## Bos taurus SDHC, Succinate dehydrogenase cytochrome b560 subunit, mitochondrial [P35720]

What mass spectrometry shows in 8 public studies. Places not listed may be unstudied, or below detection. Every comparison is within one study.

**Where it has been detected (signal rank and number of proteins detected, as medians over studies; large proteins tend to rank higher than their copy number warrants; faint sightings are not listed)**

- liver  no. 300 of 720 (1 study)
- sperm  no. 520 of 1600 (2 studies, 360 to 680)
- kidney  no. 1500 of 5200 (1 study)
- peripheral blood lymphocytes  no. 950 of 1900 (1 study)
- granulosa cells  no. 1500 of 4100 (1 study)
- rumen epithelium  no. 2000 of 3000 (1 study)

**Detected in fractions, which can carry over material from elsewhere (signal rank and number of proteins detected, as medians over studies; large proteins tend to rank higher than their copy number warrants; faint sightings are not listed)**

- heart, mitochondria  no. 210 of 3500 (1 study)